# Danio rerio rap1b (Ras-related protein Rap-1b)

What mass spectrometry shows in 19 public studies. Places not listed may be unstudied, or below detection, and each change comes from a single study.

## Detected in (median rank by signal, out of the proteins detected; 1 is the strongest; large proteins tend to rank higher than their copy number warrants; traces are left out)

endothelial cells  #130 of 2000 (1 study)
brain  #93 of 800 (1 study)
atrium  #410 of 5300 (1 study)
retina  #230 of 1300 (1 study)
ventricle  #480 of 5000 (1 study)
heart atrium  #200 of 830 (1 study)
larval trunk  #740 of 5700 (1 study)
medulla oblongata  #240 of 580 (1 study)
embryo  #750 of 5700 (2 studies, 660 to 830)
PAC2 cells  #810 of 6400 (1 study)
eye  #470 of 1700 (2 studies, 370 to 560)
sperm  #830 of 4700 (1 study)
heart  #430 of 1200 (1 study)
tectum and habenula  #380 of 720 (1 study)
liver  #1100 of 5200 (1 study)
larva  #550 of 1300 (3 studies, 120 to 740)
telencephalon  #400 of 700 (1 study)

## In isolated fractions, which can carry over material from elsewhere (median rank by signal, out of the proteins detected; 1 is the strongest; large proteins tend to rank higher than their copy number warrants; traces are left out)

lens, nucleus  #130 of 1500 (1 study)
lens, cortex  #180 of 1600 (1 study)